Title: Mycolicibacterium smegmatis Monooxygenase (MSMEG_1030)

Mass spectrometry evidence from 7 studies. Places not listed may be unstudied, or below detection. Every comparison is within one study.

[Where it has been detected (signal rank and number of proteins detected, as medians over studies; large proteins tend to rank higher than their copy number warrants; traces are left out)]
* cultured cells — rank 490 of 2800 (7 studies, 47 to 740)

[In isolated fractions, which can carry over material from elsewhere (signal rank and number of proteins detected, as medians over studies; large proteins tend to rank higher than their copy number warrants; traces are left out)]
* cultured cells, ribosomes — rank 83 of 3100 (1 study)

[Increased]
* Mycolicibacterium smegmatis MC2 155 cultures grown in 7H9 medium; heat shock 45 °C for 3 h vs 37 °C, wild type: 1.7x (n=3)
* Mycolicibacterium smegmatis wild-type cells grown to mid-log phase in 7H9 medium; riboflavin supplementation vs none: 1.5x (n=3)